## Acsl6 – Long-chain-fatty-acid--CoA ligase 6, Rattus norvegicus

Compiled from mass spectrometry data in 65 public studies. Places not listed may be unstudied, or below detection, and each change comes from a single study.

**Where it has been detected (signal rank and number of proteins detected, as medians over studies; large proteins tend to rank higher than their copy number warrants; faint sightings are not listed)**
* frontal cortex  no. 390 of 5800 (2 studies, 220 to 560)
* medial prefrontal cortex  no. 360 of 4500 (1 study)
* cerebellar white matter  no. 410 of 4900 (1 study)
* spermatids  no. 410 of 4200 (1 study)
* lateral septum  no. 410 of 3800 (1 study)
* medial amygdala  no. 470 of 4500 (1 study)
* hippocampus  no. 500 of 4200 (10 studies, middle half 360 to 810)
* neocortex  no. 460 of 3300 (1 study)
* heart  no. 550 of 4500 (6 studies, 300 to 1500)
* spermatocytes  no. 550 of 4300 (1 study)
* cerebellum molecular layer  no. 610 of 5100 (1 study)
* spinal cord  no. 660 of 5500 (4 studies, 120 to 760)
* Sertoli cells  no. 650 of 4400 (1 study)
* spinal dorsal horn  no. 410 of 1700 (1 study)
* nucleus accumbens  no. 800 of 5900 (2 studies, 460 to 1100)
* brain  no. 590 of 3000 (8 studies, middle half 480 to 810)
* plantaris muscle  no. 370 of 1100 (1 study)
* trigeminal ganglion  no. 810 of 4800 (1 study)
* muscle  no. 460 of 1400 (1 study)
* gastrocnemius muscle  no. 250 of 400 (1 study)
* neurointermediate lobe of pituitary  no. 1100 of 7400 (2 studies, 760 to 1400)
* cerebral cortex  no. 820 of 3900 (1 study)
* retina  no. 370 of 690 (1 study)
* liver  no. 910 of 3400 (6 studies, 150 to 1600)
* kidney  no. 880 of 2900 (5 studies, 780 to 2000)
* skeletal muscle  no. 840 of 2600 (2 studies, 550 to 1100)
* cortical neurons  no. 1700 of 4700 (1 study)
* INS-1E cells  no. 2600 of 10000 (1 study)
* right ventricle  no. 2000 of 5300 (1 study)
* heart left ventricle  no. 1600 of 3400 (3 studies, 1100 to 2200)
* cochlea  no. 1300 of 2000 (1 study)
* INS-1 cells  no. 2100 of 5000 (1 study)
* testis  no. 1600 of 3000 (4 studies, 1300 to 3000)
* bone marrow mesenchymal stromal cells  no. 2800 of 7300 (1 study)
* left ventricle  no. 2600 of 5400 (1 study)
* PC12 cells  no. 2500 of 3600 (1 study)
* cultured neuronal cells  no. 4100 of 6300 (1 study)

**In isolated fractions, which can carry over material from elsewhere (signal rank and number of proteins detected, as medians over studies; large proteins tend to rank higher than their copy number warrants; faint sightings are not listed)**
* frontal cortex, synaptosomes  no. 170 of 6700 (1 study)
* prefrontal cortex, synaptosomes  no. 140 of 1800 (1 study)
* hippocampus, synaptosomes  no. 290 of 2100 (1 study)
* hippocampus, synaptoneurosomes  no. 450 of 3800 (1 study)
* brain, synaptic vesicles  no. 420 of 3200 (1 study)
* striatum, membranes  no. 390 of 2400 (1 study)
* cultured neurons, membranes  no. 540 of 2300 (1 study)
* INS-1E cells, membranes  no. 1300 of 9300 (1 study)

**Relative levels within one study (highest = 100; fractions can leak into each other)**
* right ventricle 100, left ventricle 49
* heart 100, brain 60, skeletal muscle 57, kidney 13, down to testis 11
* skeletal muscle 100, testis 26
* fractions of INS-1E cells: membranes 100, whole 39, nucleus 16, cytoplasm 4

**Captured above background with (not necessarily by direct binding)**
* streptavidin pull-downs of pacSph-labelled sphingolipid-protein complexes from Sgpl1-knockout rat Ins1E cells; UV crosslinking vs no UV, after pacSph labelling: 3.4-fold (n=4, technical repeats)

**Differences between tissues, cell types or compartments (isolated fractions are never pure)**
* Rattus norvegicus brain; synaptic vesicle fraction vs synaptosome fraction: 2.8-fold lower (n=3)
* Rattus norvegicus; brain vs liver: 11-fold lower (n=3)
* Rattus norvegicus INS-1E cells; cytoplasm vs total lysate: 11-fold lower (n=3)
* Rattus norvegicus INS-1E cells; membrane fraction vs total lysate: 2-fold higher (n=3)
* Rattus norvegicus INS-1E cells; nucleus vs total lysate: 2.4-fold lower (n=3)
* Rattus norvegicus; leg muscle vs kidney: quantified only in leg muscle (n=4)
* Rattus norvegicus; testis vs liver, both fresh frozen: 6.1-fold lower (n=4)
* Rattus norvegicus; testis vs liver: 17-fold lower (n=3)